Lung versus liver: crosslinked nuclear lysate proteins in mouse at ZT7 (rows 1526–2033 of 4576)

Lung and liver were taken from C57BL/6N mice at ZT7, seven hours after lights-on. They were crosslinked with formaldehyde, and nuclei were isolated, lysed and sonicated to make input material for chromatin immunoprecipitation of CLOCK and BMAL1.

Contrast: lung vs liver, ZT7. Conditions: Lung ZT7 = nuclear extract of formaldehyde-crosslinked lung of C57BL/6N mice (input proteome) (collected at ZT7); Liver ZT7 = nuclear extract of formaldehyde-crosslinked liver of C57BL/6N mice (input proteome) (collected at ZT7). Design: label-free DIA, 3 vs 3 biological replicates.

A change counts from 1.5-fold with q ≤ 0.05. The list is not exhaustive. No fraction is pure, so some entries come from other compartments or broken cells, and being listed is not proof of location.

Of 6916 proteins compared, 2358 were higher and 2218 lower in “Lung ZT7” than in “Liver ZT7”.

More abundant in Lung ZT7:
gene	protein id	fold change	replicates agreeing	q
Spta1	P08032	6.5×	3/3	1e-05
Tpm1	P58771	6.5×	3/3	0.0001
Elmo1	Q8BPU7	6.5×	3/3	0.0006
Myl12a	Q6ZWQ9	6.5×	3/3	2e-05
Stk24	Q99KH8	6.5×	3/3	0.0002
Nrp2	O35375	6.5×	3/3	0.0001
Cyria	Q8BHZ0	6.5×	3/3	0.0003
Abca9	Q8K449	6.5×	3/3	3e-05
Hbb-y	P02104	6.4×	3/3	2e-05
Mthfd1l	Q3V3R1	6.4×	3/3	2e-05
Robo4	Q8C310	6.4×	3/3	0.0001
Ighg2b	P01867	6.4×	3/3	0.0003
Prkca	P20444	6.4×	3/3	3e-05
Ilk	O55222	6.4×	3/3	2e-06
Ywhab	Q9CQV8	6.4×	3/3	2e-05
Dcps	Q9DAR7	6.3×	3/3	2e-06
Rp2	Q9EPK2	6.3×	3/3	0.0003
Inpp5k	Q8C5L6	6.3×	3/3	0.0006
Crip1	P63254	6.3×	3/3	7e-06
Naxe	Q8K4Z3	6.3×	3/3	2e-05
Ppp1r7	Q3UM45	6.3×	3/3	8e-05
Rasip1	Q3U0S6	6.3×	3/3	2e-06
Prep	Q9QUR6	6.3×	3/3	3e-05
Fyb1	O35601	6.3×	3/3	6e-05
Flnc	Q8VHX6	6.3×	3/3	3e-05
Pfas	Q5SUR0	6.3×	3/3	7e-05
Tnik	P83510	6.2×	3/3	0.0003
Pls3	Q99K51	6.2×	3/3	0.0001
Coro1c	Q9WUM4	6.2×	3/3	4e-06
Capns1	O88456	6.2×	3/3	3e-05
Shank3	Q4ACU6	6.2×	3/3	6e-05
Ppl	Q9R269	6.2×	3/3	3e-06
Arhgap6	O54834	6.1×	3/3	2e-05
Col4a2	P08122	6.1×	3/3	1e-05
Rhog	P84096	6.1×	3/3	4e-06
Ccdc141	E9Q8Q6	6.1×	3/3	6e-06
Pak2	Q8CIN4	6.1×	3/3	4e-06
Paox	Q8C0L6	6.1×	3/3	2e-05
Pcdhgc3	Q91XX1	6.1×	3/3	2e-05
Pofut1	Q91ZW2	6×	3/3	3e-05
Aplp2	Q06335	6×	3/3	7e-06
Cyp2j9	Q924D1	6×	3/3	0.03
Cotl1	Q9CQI6	6×	3/3	0.0007
Agps	Q8C0I1	6×	3/3	0.0005
Myo1d	Q5SYD0	6×	3/3	2e-06
Blmh	Q8R016	6×	3/3	3e-05
Cemip2	Q5FWI3	6×	3/3	1e-05
Adam10	O35598	6×	3/3	7e-06
Ehbp1l1	Q99MS7	5.9×	3/3	8e-05
Kalrn	A2CG49	5.9×	3/3	8e-05
Ppp3r1	Q63810	5.9×	3/3	2e-05
Galnt2	Q6PB93	5.9×	3/3	0.0006
Efnb1	P52795	5.9×	3/3	0.0008
Vamp8	O70404	5.9×	3/3	0.0001
Gmfb	Q9CQI3	5.9×	3/3	6e-06
Rhob	P62746	5.9×	3/3	0.0005
Ccdc88a	Q5SNZ0	5.9×	2/2	0.001
Afm	O89020	5.9×	3/3	1e-05
Pcdh12	O55134	5.9×	3/3	0.0002
Actb	P60710	5.8×	3/3	6e-06
Rbm38	Q62176	5.8×	3/3	4e-05
Evpl	Q9D952	5.8×	3/3	0.002
Actg2	P63268	5.8×	3/3	6e-06
Slc25a4	P48962	5.8×	3/3	0.02
Adissp	Q9D1K7	5.8×	3/3	9e-05
Otud7b	B2RUR8	5.7×	3/3	4e-06
Arpin	Q9D0A3	5.7×	3/3	6e-06
Crtap	Q9CYD3	5.7×	3/3	0.0007
Rab11fip1	Q9D620	5.7×	3/3	2e-05
Rgs10	Q9CQE5	5.7×	3/3	5e-05
Psph	Q99LS3	5.7×	3/3	0.0008
Fzd7	Q61090	5.7×	3/3	0.0009
Sae1	Q9R1T2	5.7×	3/3	0.001
Syde1	Q9DBZ9	5.7×	3/3	3e-05
Sfxn3	Q91V61	5.7×	3/3	0.0008
Msrb3	Q8BU85	5.7×	3/3	4e-05
Rab11b	P46638	5.7×	3/3	1e-05
Pacs1	Q8K212	5.6×	3/3	2e-05
Cyrib	Q921M7	5.6×	3/3	4e-06
Wipf1	Q8K1I7	5.6×	3/3	0.003
Fetub	Q9QXC1	5.6×	3/3	0.0002
Gstm2	P15626	5.6×	3/3	1e-05
Pear1	Q8VIK5	5.6×	3/3	0.0001
Pnp	P23492	5.6×	3/3	1e-05
Pfn1	P62962	5.6×	3/3	4e-06
Mylk	Q6PDN3	5.6×	3/3	3e-06
Cd81	P35762	5.6×	3/3	5e-06
Add1	Q9QYC0	5.6×	3/3	1e-05
Ero1a	Q8R180	5.6×	3/3	6e-05
Rtn4	Q99P72	5.5×	3/3	0.0002
Qsox1	Q8BND5	5.5×	3/3	3e-05
Ncald	Q91X97	5.5×	3/3	8e-05
Cdc42	P60766	5.5×	3/3	3e-06
Ube2o	Q6ZPJ3	5.5×	3/3	0.0002
Sptbn1	Q62261	5.5×	3/3	4e-06
Mmrn2	A6H6E2	5.5×	3/3	0.0003
Patj	Q63ZW7	5.5×	3/3	1e-05
Pcolce	Q61398	5.5×	3/3	0.0007
Hck	P08103	5.4×	3/3	0.0001
Serpina1c	Q00896	5.4×	3/3	6e-05
Ctdsp1	P58466	5.4×	3/3	6e-05
Mcu	Q3UMR5	5.4×	3/3	7e-05
Hspb6	Q5EBG6	5.4×	3/3	0.01
Dock9	Q8BIK4	5.4×	3/3	1e-05
Cp	Q61147	5.4×	3/3	1e-05
Abi2	P62484	5.4×	3/3	4e-05
Ccl6	P27784	5.4×	3/3	0.03
Fmod	P50608	5.3×	3/3	6e-05
Epha2	Q03145	5.3×	3/3	0.0001
Dmtn	Q9WV69	5.3×	3/3	3e-05
Serpinf2	Q61247	5.3×	3/3	6e-06
Sorbs3	Q9R1Z8	5.3×	3/3	4e-06
Aprt	P08030	5.3×	3/3	0.0003
Chchd6	Q91VN4	5.3×	3/3	0.0001
Camk2d	Q6PHZ2	5.3×	3/3	8e-06
Fgd5	Q80UZ0	5.3×	3/3	0.0008
Tmem109	Q3UBX0	5.3×	3/3	9e-05
Plcb3	P51432	5.3×	3/3	6e-06
Fam171a1	A2ATK9	5.3×	3/3	0.0002
Sh3bgrl	Q9JJU8	5.2×	3/3	7e-06
Atp1b3	P97370	5.2×	3/3	4e-06
Arl3	Q9WUL7	5.2×	3/3	5e-05
Numbl	O08919	5.2×	3/3	0.0005
Pip5k1c	O70161	5.2×	3/3	0.0003
Guk1	Q64520	5.2×	3/3	0.0003
Rcn1	Q05186	5.2×	3/3	2e-05
Syk	P48025	5.1×	3/3	4e-05
QNG1	G3X8U3	5.1×	3/3	3e-05
Arhgef15	Q5FWH6	5.1×	3/3	1e-05
Dapk2	Q8VDF3	5.1×	3/3	8e-05
Wdr44	Q6NVE8	5.1×	3/3	0.003
Dab2ip	Q3UHC7	5.1×	3/3	6e-05
Itm2b	O89051	5.1×	3/3	0.0003
Taok2	Q6ZQ29	5.1×	3/3	0.0006
Cndp2	Q9D1A2	5.1×	3/3	3e-06
Sptlc2	P97363	5×	3/3	0.0001
Cttnbp2nl	Q99LJ0	5×	3/3	5e-05
Rac1	P63001	5×	3/3	2e-05
Hspa12a	Q8K0U4	5×	3/3	0.004
Col4a3	Q9QZS0	5×	3/3	9e-05
Mapre1	Q61166	5×	3/3	2e-05
Lama3	Q61789	5×	3/3	0.003
Sh3kbp1	Q8R550	5×	3/3	8e-05
Arhgef26	D3YYY8	5×	3/3	4e-05
Vdac2	Q60930	5×	3/3	2e-05
Cpne1	Q8C166	5×	3/3	1e-05
Gnb2	P62880	4.9×	3/3	9e-06
H2-D1	P01899	4.9×	3/3	0.0001
Actn1	Q7TPR4	4.9×	3/3	3e-06
Col4a1	P02463	4.9×	3/3	2e-05
Synpo	Q8CC35	4.9×	3/3	0.0001
Apoa4	P06728	4.9×	3/3	0.0005
Arap3	Q8R5G7	4.9×	3/3	1e-05
Asrgl1	Q8C0M9	4.9×	3/3	2e-05
Itgb5	O70309	4.9×	3/3	0.0002
Gimap4	Q99JY3	4.9×	3/3	0.0003
Samhd1	Q60710	4.9×	3/3	4e-06
Ahsg	P29699	4.9×	3/3	3e-05
Nt5c3b	Q3UFY7	4.9×	3/3	2e-05
Ston1	Q8CDJ8	4.9×	3/3	0.0005
Tbxas1	P36423	4.9×	3/3	2e-05
Prdx2	Q61171	4.9×	3/3	3e-06
Camk1	Q91YS8	4.9×	3/3	3e-05
Enpp4	Q8BTJ4	4.8×	3/3	0.0005
Dag1	Q62165	4.8×	3/3	4e-06
Cmpk2	Q3U5Q7	4.8×	3/3	5e-06
Ptpa	P58389	4.8×	3/3	9e-06
Ifitm3	Q9CQW9	4.8×	3/3	5e-05
Rab12	P35283	4.8×	3/3	0.0001
Myl9	Q9CQ19	4.8×	3/3	6e-05
Des	P31001	4.8×	3/3	8e-06
Rcn2	Q8BP92	4.8×	3/3	2e-05
Cdc42ep1	Q91W92	4.8×	3/3	4e-05
Pgam1	Q9DBJ1	4.8×	3/3	0.0003
Pdlim7	Q3TJD7	4.8×	3/3	0.0001
Nipsnap2	O55126	4.8×	3/3	1e-05
Lyn	P25911	4.8×	3/3	1e-05
Klc1	O88447	4.8×	3/3	0.0003
Dctn6	Q9WUB4	4.8×	3/3	5e-05
Cdc42ep2	Q8JZX9	4.8×	3/3	4e-05
Them6	Q80ZW2	4.7×	3/3	0.0001
Yes1	Q04736	4.7×	3/3	0.0004
Atp6ap1	Q9R1Q9	4.7×	3/3	0.0008
Rnpep	Q8VCT3	4.7×	3/3	1e-05
Crlf3	Q9Z2L7	4.7×	3/3	0.0002
Gzma	P11032	4.7×	3/3	0.0008
Gpd2	Q64521	4.7×	3/3	0.001
Pglyrp2	Q8VCS0	4.7×	3/3	2e-05
Rac2	Q05144	4.7×	3/3	4e-05
P3h3	Q8CG70	4.7×	3/3	0.0002
Hba	P01942	4.7×	3/3	1e-05
Sipa1	P46062	4.7×	3/3	1e-05
Mprip	P97434	4.7×	3/3	8e-06
Arhgap18	Q8K0Q5	4.7×	3/3	0.0007
Prkar2a	P12367	4.7×	3/3	3e-05
Nae1	Q8VBW6	4.7×	3/3	9e-05
Hip1	Q8VD75	4.7×	3/3	5e-05
Prkci	Q62074	4.6×	3/3	7e-06
Adprh	P54923	4.6×	3/3	1e-05
Lamtor5	Q9D1L9	4.6×	3/3	1e-05
Ankrd44	B2RXR6	4.6×	3/3	3e-05
Phactr2	B1AVP0	4.6×	3/3	0.0002
Pros1	Q08761	4.6×	3/3	0.0001
Pard3b	Q9CSB4	4.6×	3/3	0.0005
Apoa1	Q00623	4.6×	3/3	2e-05
Fmnl3	Q6ZPF4	4.6×	3/3	0.0001
Nova2	A0A1W2P872	4.6×	3/3	0.001
Tmcc3	Q8R310	4.6×	3/3	2e-05
Kng1	O08677	4.6×	3/3	3e-05
Fgb	Q8K0E8	4.6×	3/3	6e-06
Phldb1	Q6PDH0	4.6×	3/3	3e-05
Pald1	P70261	4.6×	3/3	3e-05
Plscr1	Q9JJ00	4.6×	3/3	0.0001
Tmem176b	Q9R1Q6	4.6×	3/3	2e-05
Hspa4l	P48722	4.6×	3/3	0.001
Anxa6	P14824	4.6×	3/3	0.0002
Hspa2	P17156	4.6×	3/3	0.0003
Akr1b8	P45377	4.6×	3/3	6e-05
Gstm5	P48774	4.6×	3/3	2e-05
Amdhd2	Q8JZV7	4.6×	3/3	0.0001
Tpt1	P63028	4.6×	3/3	2e-05
Fut8	Q9WTS2	4.6×	3/3	0.0008
Dstn	Q9R0P5	4.5×	3/3	2e-05
Esyt2	Q3TZZ7	4.5×	3/3	4e-05
Pafah1b3	Q61205	4.5×	3/3	2e-05
Eif4e3	Q9DBB5	4.5×	3/3	0.0004
Kdsr	Q6GV12	4.5×	3/3	0.0001
Pitpnm1	O35954	4.5×	3/3	0.0004
Lcp2	Q60787	4.5×	3/3	0.001
Dpp3	Q99KK7	4.5×	3/3	5e-05
F5	O88783	4.5×	3/3	1e-05
Plod1	Q9R0E2	4.5×	3/3	4e-05
Ckmt1	P30275	4.5×	3/3	8e-05
Hsbp1	Q9CQZ1	4.5×	3/3	3e-05
Dynlrb1	P62627	4.5×	3/3	2e-05
Qsox2	Q3TMX7	4.5×	3/3	0.006
Ripor1	Q68FE6	4.4×	3/3	0.004
Uba3	Q8C878	4.4×	3/3	0.001

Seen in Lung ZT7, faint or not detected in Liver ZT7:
symbol	accession	replicates detected
Jam3	Q9D8B7	3/3
Slc25a35	Q5SWT3	3/3
Psat1	Q99K85	3/3
Lmbrd1	Q8K0B2	3/3
Tmem100	Q9CQG9	3/3
Gipc3	Q8R5M0	3/3
Sh3bp5l	Q99LH9	3/3
Tbc1d22b	Q80VE5	3/3
Plcl1	Q3USB7	3/3
Lrrc75a	Q7TSF4	3/3
Ltbp3	Q61810	3/3
Ddr1	Q03146	3/3
Rtn2	O70622	3/3
Vmac	Q8BP01	3/3
Oma1	Q9D8H7	3/3
Rasgrf2	P70392	3/3
F3	P20352	3/3
Gpx8	Q9D7B7	3/3
Ptges	Q9JM51	3/3
Tamalin	Q9JJA9	3/3
Slc23a2	Q9EPR4	3/3
S100b	P50114	3/3
Sorcs2	Q9EPR5	3/3
Map3k6	Q9WTR2	3/3
Klf2	Q60843	3/3
Wfs1	P56695	3/3
Il1rap	Q61730	3/3
Lgi3	Q8K406	3/3
Atp6v1c2	Q99L60	3/3
Dchs1	E9PVD3	3/3
Me3	Q8BMF3	3/3

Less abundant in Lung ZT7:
gene	protein id	fold change	replicates agreeing	q
Rpl31	P62900	4.4×	3/3	0.0004
Rps3a	P97351	4.4×	3/3	2e-05
Larp1	Q6ZQ58	4.4×	3/3	4e-05
Zbtb20	Q8K0L9	4.4×	3/3	2e-05
Secisbp2	Q3U1C4	4.4×	3/3	0.0008
Sult1d1	Q3UZZ6	4.4×	3/3	0.0007
Mthfd1	Q922D8	4.4×	3/3	4e-05
Rps15a	P62245	4.4×	3/3	0.0001
Tbl2	Q9R099	4.3×	3/3	0.0001
Kank1	E9Q238	4.3×	3/3	0.0001
Ascc2	Q91WR3	4.3×	3/3	6e-05
Nit1	Q8VDK1	4.3×	3/3	6e-06
Phkb	Q7TSH2	4.3×	3/3	0.0002
Nars2	Q8BGV0	4.3×	3/3	0.0003
Rps17	P63276	4.3×	3/3	3e-05
Ssr1	Q9CY50	4.3×	3/3	0.0004
Plekha6	Q7TQG1	4.3×	3/3	0.0008
Grhpr	Q91Z53	4.3×	3/3	9e-06
Echs1	Q8BH95	4.2×	3/3	4e-06
Card6	E9PWH2	4.2×	2/2	0.01
Abcb11	Q9QY30	4.2×	3/3	0.0003
Met	P16056	4.2×	2/2	0.003
Gm17949	A0A1B0GRV7	4.2×	3/3	0.001
Ngef	Q8CHT1	4.2×	3/3	0.0001
Rrp15	Q9CYX7	4.2×	3/3	0.002
Galt	Q03249	4.2×	3/3	1e-05
Stt3a	P46978	4.2×	3/3	0.0002
Dcaf11	Q91VU6	4.2×	3/3	0.0001
Ptcd2	Q8R3K3	4.2×	3/3	7e-05
Pla2g6	P97819	4.1×	3/3	0.0002
Rbx1	P62878	4.1×	3/3	0.01
Gpt	Q8QZR5	4.1×	3/3	0.0002
Ears2	Q9CXJ1	4.1×	3/3	1e-05
Msrb1	Q9JLC3	4.1×	3/3	9e-06
Abcd2	Q61285	4.1×	3/3	0.0006
Rmdn3	Q3UJU9	4.1×	3/3	6e-06
Slc25a20	Q9Z2Z6	4.1×	3/3	3e-05
Nudt6	Q8CH40	4.1×	3/3	0.01
Khdrbs3	Q9R226	4.1×	3/3	0.0001
Taco1	Q8K0Z7	4.1×	3/3	6e-06
Ascc3	E9PZJ8	4.1×	3/3	1e-05
Ces2c	Q91WG0	4.1×	3/3	0.003
Naaladl2	A0A0N4SUJ3	4.1×	3/3	0.002
Stbd1	Q8C7E7	4.1×	3/3	8e-05
Mrto4	Q9D0I8	4.1×	3/3	0.0002
Repin1	Q5U4E2	4.1×	3/3	0.0004
Iigp1	Q9QZ85	4×	3/3	0.0008
Padi2	Q08642	4×	3/3	0.0004
Mocs3	A2BDX3	4×	3/3	7e-05
Ccdc47	Q9D024	4×	3/3	0.0002
Cwf19l2	Q8BG79	4×	2/2	0.003
Bnip3	O55003	4×	3/3	5e-05
Wbp11	Q923D5	4×	3/3	0.003
Deptor	Q570Y9	4×	3/3	2e-05
Alas1	Q8VC19	4×	3/3	0.0001
Ell	O08856	4×	3/3	0.0006
Tox4	Q8BU11	4×	3/3	0.02
Mocs1	Q5RKZ7	3.9×	3/3	2e-05
Apob	E9Q414	3.9×	3/3	0.0002
Sepsecs	Q6P6M7	3.9×	3/3	5e-05
Cryz	P47199	3.9×	3/3	1e-05
Mtfr1	Q99MB2	3.9×	3/3	0.0003
Naa16	Q9DBB4	3.9×	3/3	0.0002
Sfxn1	Q99JR1	3.9×	3/3	3e-05
Nip7	Q9CXK8	3.9×	2/2	0.009
Idh1	O88844	3.9×	3/3	5e-05
Thnsl2	Q80W22	3.9×	3/3	4e-05
Agfg2	Q80WC7	3.9×	3/3	3e-05
Phyhd1	Q9DB26	3.9×	3/3	0.0001
Mlycd	Q99J39	3.9×	3/3	8e-05
Oplah	Q8K010	3.9×	3/3	9e-05
Mif4gd	Q3UBZ5	3.8×	3/3	8e-05
Fam98a	Q3TJZ6	3.8×	3/3	0.0002
Mrps14	Q9CR88	3.8×	3/3	3e-05
Atl2	Q6PA06	3.8×	3/3	4e-05
Rps20	P60867	3.8×	3/3	0.0002
Rbm4b	Q8VE92	3.8×	3/3	8e-05
Rgl3	Q3UYI5	3.8×	3/3	0.0002
Tars3	Q8BLY2	3.8×	3/3	0.001
Recql5	Q8VID5	3.8×	2/2	6e-05
Lgals8	Q9JL15	3.8×	3/3	0.0002
Cstf1	Q99LC2	3.8×	3/3	0.0002
Ogfod3	Q9D136	3.8×	3/3	0.01
Rilp	Q5ND29	3.8×	3/3	0.0002
Tdrd7	Q8K1H1	3.8×	3/3	2e-05
Nup37	Q9CWU9	3.8×	3/3	0.0002
Gstt1	Q64471	3.8×	3/3	0.0002
Mrrf	Q9D6S7	3.8×	3/3	0.0003
Acadm	P45952	3.8×	3/3	0.0002
Rps13	P62301	3.8×	3/3	0.0002
Rnpc3	Q3UZ01	3.8×	3/3	0.0004
Adcy8	P97490	3.8×	3/3	0.0004
Srp72	F8VQC1	3.7×	3/3	1e-05
Aldh4a1	Q8CHT0	3.7×	3/3	0.0001
Nanp	Q9CPT3	3.7×	3/3	0.0004
Prkra	Q9WTX2	3.7×	3/3	0.0002
Slc38a4	Q8R1S9	3.7×	2/2	0.007
Rpl11	Q9CXW4	3.7×	3/3	0.002
Ptpmt1	Q66GT5	3.7×	3/3	3e-05
Ctif	Q6PEE2	3.7×	3/3	2e-05
Nup50	Q9JIH2	3.7×	3/3	0.0005
Tecr	Q9CY27	3.7×	3/3	1e-05
Znf598	Q80YR4	3.7×	3/3	0.0001
Decr1	Q9CQ62	3.7×	3/3	8e-06
Dglucy	Q8BH86	3.7×	3/3	0.0001
Echdc2	Q3TLP5	3.7×	3/3	7e-05
Mrps25	Q9D125	3.7×	3/3	0.0001
Mrps17	Q9CQE3	3.7×	3/3	2e-05
Nvl	Q9DBY8	3.6×	3/3	0.0009
Mib1	Q80SY4	3.6×	3/3	5e-05
Dnajb12	Q9QYI4	3.6×	3/3	3e-05
Gpx1	P11352	3.6×	3/3	6e-05
Mrps31	Q61733	3.6×	3/3	2e-05
Brix1	Q9DCA5	3.6×	3/3	0.0008
Zfp638	A0A0N4SV80	3.6×	3/3	7e-05
Rrs1	Q9CYH6	3.6×	3/3	0.003
Rbm10	Q99KG3	3.6×	3/3	0.0009
Ahctf1	Q8CJF7	3.6×	3/3	0.0002
Arfgap2	Q99K28	3.6×	3/3	5e-05
Zc3h15	Q3TIV5	3.6×	3/3	9e-05
Srbd1	Q497V5	3.6×	3/3	0.0003
Phrf1	A6H619	3.6×	3/3	0.03
Slx9	P58468	3.6×	3/3	0.003
Rrp12	Q6P5B0	3.6×	3/3	0.001
Mgmt	P26187	3.6×	2/2	0.001
Clpx	Q9JHS4	3.6×	3/3	6e-05
Rpl12	P35979	3.6×	3/3	0.0003
Fkbp3	Q62446	3.6×	3/3	0.0001
Rps7	P62082	3.6×	3/3	0.002
Zhx3	Q8C0Q2	3.6×	3/3	0.0002
Rps10	P63325	3.6×	3/3	0.0003
Gcn1	E9PVA8	3.6×	3/3	1e-05
Nadk2	Q8C5H8	3.6×	3/3	2e-05
Acss3	Q14DH7	3.6×	3/3	0.001
Znf629	Q6A085	3.6×	2/2	0.003
Oxnad1	Q8VE38	3.6×	3/3	3e-05
Selenoo	Q9DBC0	3.6×	3/3	0.0005
Wdtc1	Q80ZK9	3.5×	3/3	0.0008
Nop16	Q9CPT5	3.5×	3/3	2e-05
Rreb1	Q3UH06	3.5×	3/3	0.0003
Safb2	Q80YR5	3.5×	3/3	3e-05
Slc25a23	Q6GQS1	3.5×	3/3	0.006
Leo1	Q5XJE5	3.5×	3/3	0.006
U2af1	Q9D883	3.5×	3/3	0.0006
Shpk	Q9D5J6	3.5×	2/2	0.0002
Utp6	Q8VCY6	3.5×	2/2	0.0005
Sco2	Q8VCL2	3.5×	3/3	0.002
Lactb	Q9EP89	3.5×	3/3	0.0004
Dusp28	Q8BTR5	3.5×	2/2	0.006
Tstd3	Q9D0B5	3.5×	3/3	0.05
Tmbim6	Q9D2C7	3.5×	3/3	7e-05
Afg2b	A0A7N9VSG0	3.5×	3/3	0.0002
Pmvk	Q9D1G2	3.5×	3/3	0.0002
Rbm26	Q6NZN0	3.5×	3/3	0.0001
Slc25a11	Q9CR62	3.5×	3/3	0.002
Aldh3a2	P47740	3.5×	3/3	0.0001
Fndc3a	Q8BX90	3.5×	3/3	2e-05
Rps25	P62852	3.5×	3/3	0.0002
Foxa1	P35582	3.5×	3/3	0.003
Mllt10	O54826	3.5×	2/2	0.0003
Gfm2	Q8R2Q4	3.5×	3/3	0.0007
Parp12	Q8BZ20	3.5×	3/3	3e-05
Fdx1	P46656	3.5×	3/3	4e-05
Dalrd3	Q6PJN8	3.5×	3/3	0.0006
Hint2	Q9D0S9	3.5×	3/3	1e-05
Mrps12	O35680	3.5×	3/3	6e-05
Foxa2	P35583	3.5×	3/3	0.0006
Ccdc88c	Q6VGS5	3.5×	3/3	0.008
Fam83h	Q148V8	3.4×	3/3	0.0001
Eif2b1	Q99LC8	3.4×	3/3	0.003
Gpcpd1	Q8C0L9	3.4×	3/3	6e-05
Coq5	Q9CXI0	3.4×	3/3	0.003
Ppp1r10	Q80W00	3.4×	3/3	3e-05
Amfr	Q9R049	3.4×	3/3	4e-05
Itpr2	Q9Z329	3.4×	3/3	2e-05
Serbp1	Q9CY58	3.4×	3/3	0.001
Pctp	P53808	3.4×	3/3	0.002
Stau1	Q9Z108	3.4×	3/3	2e-05
Vkorc1	Q9CRC0	3.4×	3/3	9e-05
Dnaja3	Q99M87	3.4×	3/3	2e-05
Wdr12	Q9JJA4	3.4×	3/3	0.002
Hdhd5	Q91WM2	3.4×	3/3	2e-05
Sltm	Q8CH25	3.4×	3/3	0.0002
Hsdl2	Q2TPA8	3.4×	3/3	0.001
Fn3k	Q9ER35	3.4×	3/3	3e-05
Ogfod2	Q9CQ04	3.4×	3/3	0.0006
Mccc1	Q99MR8	3.4×	3/3	6e-05
Rps5	P97461	3.4×	3/3	0.0001
Pdcd2	P46718	3.4×	3/3	0.0002
Axl	Q00993	3.3×	3/3	0.0003
Fasn	P19096	3.3×	3/3	8e-05
Mars1	Q68FL6	3.3×	3/3	4e-05
Ctr9	Q62018	3.3×	3/3	8e-05
Ddx56	Q9D0R4	3.3×	3/3	0.003
Eloa	Q8CB77	3.3×	3/3	0.0009
Rufy3	Q9D394	3.3×	3/3	0.002
Znf451	Q8C0P7	3.3×	3/3	0.0009
Rbm15	Q0VBL3	3.3×	3/3	4e-05
Nop10	Q9CQS2	3.3×	3/3	0.002
Gtpbp4	Q99ME9	3.3×	3/3	0.0004
Aldh16a1	Q571I9	3.3×	3/3	6e-05
Usp16	Q99LG0	3.3×	3/3	0.0003
Rbm27	Q5SFM8	3.3×	3/3	0.0003
Nudt8	Q9CR24	3.3×	3/3	0.0004
Sec24d	Q6NXL1	3.3×	3/3	5e-05
Nr1d1	Q3UV55	3.3×	3/3	0.0004
Gstt3	Q99L20	3.3×	3/3	0.005
Srp54	P14576	3.3×	3/3	7e-05
Znf318	Q99PP2	3.3×	2/2	0.003
Thrap3	Q569Z6	3.3×	3/3	0.0002
Akr1c14	Q91WT7	3.3×	3/3	7e-05
Slc25a5	P51881	3.3×	3/3	0.0002
Lmf1	Q3U3R4	3.3×	3/3	0.0009
Mat2a	Q3THS6	3.3×	3/3	0.02
Ints8	Q80V86	3.3×	3/3	0.0008
Sfswap	Q3USH5	3.3×	3/3	0.0009
G3bp2	P97379	3.2×	3/3	0.0001
Gar1	Q9CY66	3.2×	3/3	0.003
Farsa	Q8C0C7	3.2×	3/3	2e-05
Timm21	Q8CCM6	3.2×	3/3	0.0005
Rps15	P62843	3.2×	3/3	2e-05
Rps21	Q9CQR2	3.2×	3/3	5e-05
Srpra	Q9DBG7	3.2×	3/3	6e-05
Dsp	E9Q557	3.2×	3/3	1e-05
Hkdc1	Q91W97	3.2×	2/2	0.0009
Irf6	P97431	3.2×	3/3	0.0001
Ccdc174	Q3U155	3.2×	2/2	0.008
Lyar	Q08288	3.2×	3/3	0.005
Cwc25	Q9DBF7	3.2×	3/3	0.002
Acads	Q07417	3.2×	3/3	0.0003
Atf1	P81269	3.2×	3/3	0.01
Hsd17b10	O08756	3.2×	3/3	0.0001
Rps14	P62264	3.2×	3/3	8e-05
Mrps9	Q9D7N3	3.2×	3/3	4e-05
Aars2	Q14CH7	3.2×	3/3	0.0002
Pum3	Q8BKS9	3.2×	2/2	0.01
Snx16	Q8C080	3.2×	2/2	0.006
Pkp2	Q9CQ73	3.2×	3/3	2e-05
Faah	O08914	3.2×	3/3	0.001